**Saccharomyces cerevisiae RUP1 – UBA domain-containing protein RUP1**

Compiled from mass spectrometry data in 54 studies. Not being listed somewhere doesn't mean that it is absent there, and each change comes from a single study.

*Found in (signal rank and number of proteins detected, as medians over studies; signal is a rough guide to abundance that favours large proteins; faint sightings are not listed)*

  meiotic cells; no. 1200 of 2600 (1 study)
  colonies; no. 1200 of 2500 (1 study)
  cultured cells; no. 1800 of 3600 (50 studies, middle half 1400 to 2100)

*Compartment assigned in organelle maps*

  cytosol; yeast cells

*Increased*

  wild-type Saccharomyces cerevisiae cells grown in SCD medium; tunicamycin (4 h) vs untreated: 1.6x (n=4)
  Saccharomyces cerevisiae cells; 42 °C for 60 min vs 25 °C, Hsf1-depleted Msn2/4-deleted cells: 2.3x (n=3)
  Saccharomyces cerevisiae cells; 37 °C for 60 min vs 25 °C, Hsf1-depleted Msn2/4-deleted cells: 3.1x (n=3)
  Saccharomyces cerevisiae cells; ethanol vs glucose as carbon source, wild type: 1.9x (n=4)

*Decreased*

  Saccharomyces cerevisiae W303-derived yeast cells; pho81 deletion vs wild type, both under phosphate starvation: 1.7x (n=3)
  Saccharomyces cerevisiae W303-derived yeast cells; atg13 pho81 double deletion vs wild type, both under phosphate starvation: 1.5x (n=3)

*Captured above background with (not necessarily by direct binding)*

  pull-downs with peptide-coupled SulfoLink beads from cytosolic fractions of Saccharomyces cerevisiae grown on glycerol medium; Tom6 wild-type trap-peptide pull-down vs cysteine-blocked control beads: 2.4x (n=3)

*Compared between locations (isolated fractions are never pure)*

  Saccharomyces cerevisiae cells expressing Elo3 bait grown in SCD complete medium; Elo3-isolated ER membranes vs whole cell lysate: 1.9x lower (n=3)
  Saccharomyces cerevisiae cells expressing Rtn1 bait grown in SCD complete medium; Rtn1-isolated ER membranes vs whole cell lysate: 2.1x lower (n=3)